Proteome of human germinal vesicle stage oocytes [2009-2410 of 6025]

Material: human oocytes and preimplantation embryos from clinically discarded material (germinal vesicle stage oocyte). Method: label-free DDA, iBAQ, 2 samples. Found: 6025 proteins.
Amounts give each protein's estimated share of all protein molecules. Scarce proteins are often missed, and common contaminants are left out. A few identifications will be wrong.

| Rank | Symbol | Share (ppm) | Found in |
| --- | --- | --- | --- |
| 2009 | DMWD | 15 | 2/2 |
| 2010 | PRMT1 | 15 | 2/2 |
| 2011 | CIAO1 | 15 | 2/2 |
| 2012 | FAAP100 | 15 | 2/2 |
| 2013 | HSCB | 15 | 2/2 |
| 2014 | MRPL19 | 15 | 2/2 |
| 2015 | PGM2 | 15 | 2/2 |
| 2016 | RAP1GDS1 | 15 | 2/2 |
| 2017 | SIX4 | 15 | 2/2 |
| 2018 | EI24 | 15 | 2/2 |
| 2019 | EMSY | 15 | 2/2 |
| 2020 | PPP4C | 15 | 2/2 |
| 2021 | RUSF1 | 15 | 2/2 |
| 2022 | NDC1 | 15 | 2/2 |
| 2023 | PTPMT1 | 15 | 2/2 |
| 2024 | NIBAN2 | 14 | 2/2 |
| 2025 | SBK1 | 14 | 2/2 |
| 2026 | PNN | 14 | 2/2 |
| 2027 | RIC8B | 14 | 2/2 |
| 2028 | UXS1 | 14 | 2/2 |
| 2029 | STAM2 | 14 | 2/2 |
| 2030 | AGK | 14 | 2/2 |
| 2031 | POLR1G | 14 | 2/2 |
| 2032 | TAX1BP1 | 14 | 2/2 |
| 2033 | ZNF331 | 14 | 2/2 |
| 2034 | CBS | 14 | 2/2 |
| 2035 | PRRC2C | 14 | 2/2 |
| 2036 | TIMM10 | 14 | 2/2 |
| 2037 | AUP1 | 14 | 2/2 |
| 2038 | PGGT1B | 14 | 2/2 |
| 2039 | SEC23IP | 14 | 2/2 |
| 2040 | SCYL1 | 14 | 2/2 |
| 2041 | BCLAF1 | 14 | 2/2 |
| 2042 | SAP18 | 14 | 2/2 |
| 2043 | VPS41 | 14 | 2/2 |
| 2044 | ROMO1 | 14 | 1/2 |
| 2045 | ARFIP2 | 14 | 2/2 |
| 2046 | SNRPE | 14 | 2/2 |
| 2047 | HSDL2 | 14 | 2/2 |
| 2048 | GJA1 | 14 | 2/2 |
| 2049 | FBXO7 | 14 | 2/2 |
| 2050 | DSCC1 | 14 | 2/2 |
| 2051 | PMPCA | 14 | 2/2 |
| 2052 | HYI | 14 | 2/2 |
| 2053 | KRT18 | 14 | 2/2 |
| 2054 | CHML | 14 | 2/2 |
| 2055 | MFN1 | 14 | 2/2 |
| 2056 | MICU2 | 14 | 2/2 |
| 2057 | SNU13 | 14 | 2/2 |
| 2058 | ZSCAN22 | 14 | 2/2 |
| 2059 | LACTB | 14 | 2/2 |
| 2060 | TRIM2 | 14 | 2/2 |
| 2061 | ARMC8 | 14 | 2/2 |
| 2062 | PREX1 | 14 | 2/2 |
| 2063 | SRSF1 | 14 | 2/2 |
| 2064 | ATPAF1 | 14 | 2/2 |
| 2065 | MAP3K7 | 14 | 2/2 |
| 2066 | TRAPPC6B | 14 | 2/2 |
| 2067 | MLST8 | 14 | 2/2 |
| 2068 | GCDH | 14 | 2/2 |
| 2069 | COQ7 | 14 | 2/2 |
| 2070 | MAIP1 | 14 | 2/2 |
| 2071 | CTSZ | 14 | 2/2 |
| 2072 | HEXA | 14 | 2/2 |
| 2073 | ANKRD28 | 14 | 2/2 |
| 2074 | SYNDIG1 | 14 | 2/2 |
| 2075 | TULP3 | 14 | 2/2 |
| 2076 | CCNL1 | 14 | 2/2 |
| 2077 | KCNN2 | 14 | 2/2 |
| 2078 | UBE2A | 14 | 1/2 |
| 2079 | CTSA | 14 | 2/2 |
| 2080 | TRAPPC13 | 14 | 2/2 |
| 2081 | CEP250 | 14 | 2/2 |
| 2082 | POLR3A | 14 | 2/2 |
| 2083 | ADPRH | 14 | 2/2 |
| 2084 | NPLOC4 | 14 | 2/2 |
| 2085 | XPNPEP1 | 14 | 2/2 |
| 2086 | L1CAM | 14 | 2/2 |
| 2087 | USP15 | 14 | 2/2 |
| 2088 | MTMR9 | 14 | 2/2 |
| 2089 | MFHAS1 | 14 | 2/2 |
| 2090 | AIMP2 | 14 | 2/2 |
| 2091 | WDR53 | 14 | 2/2 |
| 2092 | AK3 | 14 | 2/2 |
| 2093 | COMMD9 | 14 | 2/2 |
| 2094 | RABGGTA | 14 | 2/2 |
| 2095 | MAT1A | 14 | 2/2 |
| 2096 | ARMC9 | 14 | 2/2 |
| 2097 | COQ5 | 14 | 2/2 |
| 2098 | CRELD2 | 14 | 2/2 |
| 2099 | EIF2B3 | 14 | 2/2 |
| 2100 | CLIP1 | 14 | 2/2 |
| 2101 | EMC10 | 14 | 2/2 |
| 2102 | WDR18 | 14 | 2/2 |
| 2103 | NDUFA7 | 14 | 2/2 |
| 2104 | DIP2B | 13 | 2/2 |
| 2105 | CCDC51 | 13 | 2/2 |
| 2106 | NUF2 | 13 | 2/2 |
| 2107 | DAXX | 13 | 2/2 |
| 2108 | YIF1A | 13 | 1/2 |
| 2109 | SELENOF | 13 | 2/2 |
| 2110 | MINDY3 | 13 | 2/2 |
| 2111 | PHGDH | 13 | 2/2 |
| 2112 | DNAJC15 | 13 | 2/2 |
| 2113 | VIRMA | 13 | 2/2 |
| 2114 | LRRFIP1 | 13 | 1/2 |
| 2115 | UBE3D | 13 | 2/2 |
| 2116 | LHFPL2 | 13 | 2/2 |
| 2117 | XRN2 | 13 | 2/2 |
| 2118 | PLD2 | 13 | 2/2 |
| 2119 | NIPSNAP2 | 13 | 2/2 |
| 2120 | RRM2B | 13 | 2/2 |
| 2121 | GTF2I | 13 | 2/2 |
| 2122 | UBE2H | 13 | 2/2 |
| 2123 | CBX1 | 13 | 2/2 |
| 2124 | MSRA | 13 | 2/2 |
| 2125 | STT3A | 13 | 2/2 |
| 2126 | RAB3GAP1 | 13 | 2/2 |
| 2127 | SEPHS1 | 13 | 2/2 |
| 2128 | ZMAT2 | 13 | 2/2 |
| 2129 | BAG2 | 13 | 2/2 |
| 2130 | OSBPL8 | 13 | 2/2 |
| 2131 | GPX8 | 13 | 2/2 |
| 2132 | AAMDC | 13 | 2/2 |
| 2133 | MVB12A | 13 | 2/2 |
| 2134 | THOC3 | 13 | 2/2 |
| 2135 | SURF1 | 13 | 2/2 |
| 2136 | NCK1 | 13 | 2/2 |
| 2137 | ILF2 | 13 | 2/2 |
| 2138 | INTS11 | 13 | 2/2 |
| 2139 | ENOPH1 | 13 | 2/2 |
| 2140 | WEE2 | 13 | 2/2 |
| 2141 | PDZRN3 | 13 | 2/2 |
| 2142 | FBXW4 | 13 | 2/2 |
| 2143 | GOLIM4 | 13 | 2/2 |
| 2144 | ERO1A | 13 | 2/2 |
| 2145 | EBP | 13 | 2/2 |
| 2146 | GSTO1 | 13 | 2/2 |
| 2147 | TM9SF1 | 13 | 2/2 |
| 2148 | ADAM17 | 13 | 2/2 |
| 2149 | PEAK1 | 13 | 2/2 |
| 2150 | ALG1 | 13 | 2/2 |
| 2151 | STX7 | 13 | 2/2 |
| 2152 | ATAD1 | 13 | 2/2 |
| 2153 | CD81 | 13 | 2/2 |
| 2154 | FASTKD2 | 13 | 2/2 |
| 2155 | AP1M2 | 13 | 2/2 |
| 2156 | ACOT1/ACOT2 | 13 | 2/2 |
| 2157 | ARID3B | 13 | 2/2 |
| 2158 | DHRS7B | 13 | 2/2 |
| 2159 | GART | 13 | 2/2 |
| 2160 | VPS13A | 13 | 2/2 |
| 2161 | ARFGEF1 | 13 | 2/2 |
| 2162 | HNRNPF | 13 | 2/2 |
| 2163 | SLC35A2 | 13 | 2/2 |
| 2164 | WIPI2 | 13 | 2/2 |
| 2165 | GBF1 | 13 | 2/2 |
| 2166 | FSD1 | 13 | 2/2 |
| 2167 | ALKBH3 | 13 | 2/2 |
| 2168 | BCKDK | 13 | 2/2 |
| 2169 | LRP6 | 13 | 2/2 |
| 2170 | KPNA4 | 13 | 2/2 |
| 2171 | MMS19 | 13 | 2/2 |
| 2172 | STX17 | 13 | 2/2 |
| 2173 | COQ3 | 13 | 2/2 |
| 2174 | CBX3 | 13 | 1/2 |
| 2175 | POLD2 | 13 | 1/2 |
| 2176 | HNRNPUL2 | 13 | 2/2 |
| 2177 | MRPL37 | 13 | 2/2 |
| 2178 | PPP3CA | 13 | 2/2 |
| 2179 | MFSD10 | 13 | 2/2 |
| 2180 | YOD1 | 13 | 2/2 |
| 2181 | LYRM7 | 13 | 1/2 |
| 2182 | SNX1 | 13 | 2/2 |
| 2183 | FAM171A2 | 13 | 2/2 |
| 2184 | STOM | 12 | 2/2 |
| 2185 | TRAPPC9 | 12 | 2/2 |
| 2186 | NAE1 | 12 | 2/2 |
| 2187 | STX12 | 12 | 2/2 |
| 2188 | EMC1 | 12 | 2/2 |
| 2189 | PANX1 | 12 | 2/2 |
| 2190 | PNPLA6 | 12 | 2/2 |
| 2191 | ITM2C | 12 | 2/2 |
| 2192 | MSH6 | 12 | 2/2 |
| 2193 | ADD1 | 12 | 2/2 |
| 2194 | CDK5RAP2 | 12 | 2/2 |
| 2195 | AHCYL1 | 12 | 2/2 |
| 2196 | GLA | 12 | 2/2 |
| 2197 | NDUFAF3 | 12 | 2/2 |
| 2198 | C8orf82 | 12 | 2/2 |
| 2199 | UBAP2L | 12 | 2/2 |
| 2200 | MARCKSL1 | 12 | 2/2 |
| 2201 | ZC3H14 | 12 | 2/2 |
| 2202 | MEX3D | 12 | 2/2 |
| 2203 | UPP1 | 12 | 2/2 |
| 2204 | NUDT9 | 12 | 2/2 |
| 2205 | C6orf120 | 12 | 2/2 |
| 2206 | KLHL7 | 12 | 2/2 |
| 2207 | PRUNE1 | 12 | 2/2 |
| 2208 | VPS26C | 12 | 2/2 |
| 2209 | GREB1 | 12 | 2/2 |
| 2210 | NOP2 | 12 | 1/2 |
| 2211 | SEC61A1 | 12 | 2/2 |
| 2212 | OTUD4 | 12 | 2/2 |
| 2213 | NOCT | 12 | 2/2 |
| 2214 | DGAT1 | 12 | 2/2 |
| 2215 | YTHDF2 | 12 | 2/2 |
| 2216 | PELP1 | 12 | 2/2 |
| 2217 | RPAP3 | 12 | 2/2 |
| 2218 | DNM2 | 12 | 2/2 |
| 2219 | BARD1 | 12 | 2/2 |
| 2220 | TEX264 | 12 | 2/2 |
| 2221 | CDC42EP4 | 12 | 2/2 |
| 2222 | MATR3 | 12 | 2/2 |
| 2223 | RPS15 | 12 | 2/2 |
| 2224 | AGFG2 | 12 | 2/2 |
| 2225 | SPTBN1 | 12 | 2/2 |
| 2226 | ATP6V0A1 | 12 | 2/2 |
| 2227 | LMAN2L | 12 | 2/2 |
| 2228 | ERCC6L | 12 | 2/2 |
| 2229 | ABHD16A | 12 | 2/2 |
| 2230 | MCM3 | 12 | 2/2 |
| 2231 | TAP1 | 12 | 2/2 |
| 2232 | NUP54 | 12 | 2/2 |
| 2233 | POLR3K | 12 | 2/2 |
| 2234 | NOL7 | 12 | 2/2 |
| 2235 | GSK3A | 12 | 2/2 |
| 2236 | HABP4 | 12 | 2/2 |
| 2237 | UQCC3 | 12 | 1/2 |
| 2238 | GFM2 | 12 | 2/2 |
| 2239 | SLC25A6 | 12 | 2/2 |
| 2240 | ACYP1 | 12 | 2/2 |
| 2241 | IRF6 | 12 | 2/2 |
| 2242 | PREPL | 12 | 2/2 |
| 2243 | SRPRA | 12 | 2/2 |
| 2244 | BUD31 | 12 | 2/2 |
| 2245 | MMAB | 12 | 2/2 |
| 2246 | YARS1 | 12 | 2/2 |
| 2247 | VMA12 | 12 | 2/2 |
| 2248 | PCBP3 | 12 | 2/2 |
| 2249 | SFXN2 | 12 | 2/2 |
| 2250 | NDUFA10 | 12 | 2/2 |
| 2251 | MOCS1 | 12 | 2/2 |
| 2252 | PARS2 | 12 | 2/2 |
| 2253 | E2F4 | 12 | 2/2 |
| 2254 | SNUPN | 12 | 2/2 |
| 2255 | DCTN6 | 11 | 1/2 |
| 2256 | EPS15L1 | 11 | 2/2 |
| 2257 | MTRFR | 11 | 2/2 |
| 2258 | FIGN | 11 | 2/2 |
| 2259 | PRKDC | 11 | 2/2 |
| 2260 | MYO10 | 11 | 2/2 |
| 2261 | ZNHIT2 | 11 | 1/2 |
| 2262 | MT-ND5 | 11 | 2/2 |
| 2263 | RGS7 | 11 | 2/2 |
| 2264 | ABCB8 | 11 | 2/2 |
| 2265 | CSTF2 | 11 | 2/2 |
| 2266 | GLDC | 11 | 2/2 |
| 2267 | EXOC4 | 11 | 2/2 |
| 2268 | KIAA2013 | 11 | 2/2 |
| 2269 | LRRC42 | 11 | 2/2 |
| 2270 | MBOAT7 | 11 | 2/2 |
| 2271 | ITGB1 | 11 | 2/2 |
| 2272 | GCLM | 11 | 2/2 |
| 2273 | CAPN6 | 11 | 2/2 |
| 2274 | GUK1 | 11 | 2/2 |
| 2275 | CHERP | 11 | 2/2 |
| 2276 | NUBPL | 11 | 2/2 |
| 2277 | MRPS27 | 11 | 2/2 |
| 2278 | SFPQ | 11 | 2/2 |
| 2279 | MEAK7 | 11 | 2/2 |
| 2280 | NDUFC2/NDUFC2-KCTD14 | 11 | 2/2 |
| 2281 | SNX11 | 11 | 1/2 |
| 2282 | TUBA1C | 11 | 2/2 |
| 2283 | YIPF5 | 11 | 1/2 |
| 2284 | SPINT2 | 11 | 2/2 |
| 2285 | CAMSAP1 | 11 | 2/2 |
| 2286 | AKT1 | 11 | 2/2 |
| 2287 | TMEM143 | 11 | 2/2 |
| 2288 | UTP4 | 11 | 2/2 |
| 2289 | DNAJC1 | 11 | 2/2 |
| 2290 | TBRG4 | 11 | 2/2 |
| 2291 | LARP1 | 11 | 2/2 |
| 2292 | PSPC1 | 11 | 2/2 |
| 2293 | ETFDH | 11 | 2/2 |
| 2294 | ZC3HC1 | 11 | 2/2 |
| 2295 | UTP14A | 11 | 2/2 |
| 2296 | NUP85 | 11 | 2/2 |
| 2297 | LYRM1 | 11 | 2/2 |
| 2298 | PLEC | 11 | 2/2 |
| 2299 | GTPBP3 | 11 | 2/2 |
| 2300 | SPTLC3 | 11 | 2/2 |
| 2301 | WIPF2 | 11 | 2/2 |
| 2302 | SLC16A1 | 11 | 2/2 |
| 2303 | HOOK3 | 11 | 2/2 |
| 2304 | ACTR10 | 11 | 2/2 |
| 2305 | CNP | 11 | 2/2 |
| 2306 | SLC27A4 | 11 | 2/2 |
| 2307 | RABGAP1 | 11 | 2/2 |
| 2308 | EXOSC1 | 11 | 2/2 |
| 2309 | AKT2 | 11 | 2/2 |
| 2310 | PPP2R3A | 11 | 2/2 |
| 2311 | PSMG4 | 11 | 2/2 |
| 2312 | ILVBL | 11 | 2/2 |
| 2313 | AP2A1 | 11 | 2/2 |
| 2314 | KATNAL2 | 11 | 1/2 |
| 2315 | NLE1 | 11 | 2/2 |
| 2316 | VPS13C | 11 | 2/2 |
| 2317 | PPID | 11 | 2/2 |
| 2318 | UBA3 | 11 | 2/2 |
| 2319 | MRPS6 | 11 | 2/2 |
| 2320 | ANAPC2 | 11 | 2/2 |
| 2321 | ZZEF1 | 11 | 2/2 |
| 2322 | PRKRA | 11 | 2/2 |
| 2323 | VCAN | 11 | 2/2 |
| 2324 | RIOX1 | 11 | 2/2 |
| 2325 | RCC2 | 11 | 2/2 |
| 2326 | ENDOD1 | 11 | 2/2 |
| 2327 | PDP1 | 11 | 2/2 |
| 2328 | TMBIM6 | 11 | 2/2 |
| 2329 | MPHOSPH10 | 11 | 2/2 |
| 2330 | CDK5RAP3 | 11 | 2/2 |
| 2331 | ATG4C | 11 | 2/2 |
| 2332 | GAA | 11 | 2/2 |
| 2333 | RABL3 | 11 | 2/2 |
| 2334 | PPME1 | 11 | 2/2 |
| 2335 | GNE | 11 | 2/2 |
| 2336 | AGPAT5 | 11 | 2/2 |
| 2337 | SPC25 | 11 | 2/2 |
| 2338 | PROSER1 | 11 | 2/2 |
| 2339 | PTPN21 | 11 | 2/2 |
| 2340 | PCYT2 | 11 | 2/2 |
| 2341 | NUDT16L1 | 11 | 2/2 |
| 2342 | TANK | 10 | 1/2 |
| 2343 | CRISPLD1 | 10 | 2/2 |
| 2344 | STMN2 | 10 | 2/2 |
| 2345 | OARD1 | 10 | 2/2 |
| 2346 | PPT2 | 10 | 2/2 |
| 2347 | BAIAP2 | 10 | 2/2 |
| 2348 | WDSUB1 | 10 | 2/2 |
| 2349 | SLC30A3 | 10 | 2/2 |
| 2350 | BIRC2 | 10 | 2/2 |
| 2351 | MYO5A | 10 | 2/2 |
| 2352 | GGT7 | 10 | 2/2 |
| 2353 | TUBGCP6 | 10 | 2/2 |
| 2354 | NEDD4L | 10 | 2/2 |
| 2355 | STAT1 | 10 | 2/2 |
| 2356 | RASA3 | 10 | 1/2 |
| 2357 | NDUFS4 | 10 | 1/2 |
| 2358 | CEND1 | 10 | 2/2 |
| 2359 | SQSTM1 | 10 | 2/2 |
| 2360 | TBC1D22B | 10 | 2/2 |
| 2361 | ZW10 | 10 | 2/2 |
| 2362 | TM9SF4 | 10 | 2/2 |
| 2363 | PWWP2A | 10 | 2/2 |
| 2364 | MARCKS | 10 | 2/2 |
| 2365 | AFDN | 10 | 2/2 |
| 2366 | CNN2 | 10 | 2/2 |
| 2367 | RUFY3 | 10 | 2/2 |
| 2368 | LEMD2 | 10 | 2/2 |
| 2369 | PGAP6 | 10 | 2/2 |
| 2370 | MRPS7 | 10 | 2/2 |
| 2371 | MRPS28 | 10 | 2/2 |
| 2372 | HERC4 | 10 | 2/2 |
| 2373 | PABPN1 | 10 | 2/2 |
| 2374 | GABRB3/GABRB1/GABRB2 | 10 | 1/2 |
| 2375 | HAUS3 | 10 | 2/2 |
| 2376 | CAMLG | 10 | 2/2 |
| 2377 | KLC1 | 10 | 2/2 |
| 2378 | MTBP | 10 | 2/2 |
| 2379 | DERPC | 10 | 2/2 |
| 2380 | PTDSS2 | 10 | 2/2 |
| 2381 | PCCB | 10 | 2/2 |
| 2382 | PDK2 | 10 | 2/2 |
| 2383 | SPRYD4 | 10 | 2/2 |
| 2384 | DDRGK1 | 10 | 2/2 |
| 2385 | PREP | 10 | 2/2 |
| 2386 | SUDS3 | 10 | 2/2 |
| 2387 | PDIA5 | 10 | 2/2 |
| 2388 | POLR3E | 10 | 2/2 |
| 2389 | POP5 | 10 | 2/2 |
| 2390 | RNF14 | 10 | 2/2 |
| 2391 | CERT1 | 10 | 2/2 |
| 2392 | ZER1 | 10 | 1/2 |
| 2393 | FBLIM1 | 10 | 2/2 |
| 2394 | TESC | 10 | 2/2 |
| 2395 | DCTN4 | 10 | 2/2 |
| 2396 | CCNB1 | 10 | 2/2 |
| 2397 | PRKAG1 | 10 | 2/2 |
| 2398 | LTN1 | 10 | 2/2 |
| 2399 | MTMR1 | 10 | 2/2 |
| 2400 | PIGK | 10 | 2/2 |
| 2401 | SLC38A5 | 10 | 2/2 |
| 2402 | SVIP | 10 | 1/2 |
| 2403 | DCUN1D4 | 9.9 | 1/2 |
| 2404 | CBLN1 | 9.9 | 2/2 |
| 2405 | GPX7 | 9.9 | 2/2 |
| 2406 | HDHD2 | 9.9 | 2/2 |
| 2407 | TRIM3 | 9.9 | 2/2 |
| 2408 | GNAS | 9.9 | 2/2 |
| 2409 | FGFR1 | 9.9 | 2/2 |
| 2410 | SLC35B1 | 9.9 | 2/2 |